**Dmel\CG10912 (GH07575p), Drosophila melanogaster**

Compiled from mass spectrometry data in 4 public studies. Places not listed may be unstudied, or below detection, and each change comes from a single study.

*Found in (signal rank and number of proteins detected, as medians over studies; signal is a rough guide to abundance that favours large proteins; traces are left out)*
midgut [no. 290 of 2400 (1 study)]
prepupa [no. 2700 of 6900 (1 study)]
larva [no. 2600 of 5100 (2 studies, 2400 to 2900)]

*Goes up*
POLγ exonuclease-deficient mtDNA mutator vs tamas wild-type control — whole third instar Drosophila melanogaster larvae — 1.8-fold (n=4)

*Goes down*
P. entomophila infection (16 h) vs uninfected — dissected guts of adult male Drosophila melanogaster — 2.2-fold (n=5)
P. entomophila infection (16 h) vs uninfected — dissected guts of adult female Drosophila melanogaster — 3.6-fold (n=5)
heterozygous atg2 mutation vs mtDNA mutator alone — whole third instar Drosophila melanogaster larvae — 1.9-fold (n=4)
+2 h RPF vs 0 h RPF — midguts of w1118 Drosophila melanogaster animals — 2.2-fold (n=4)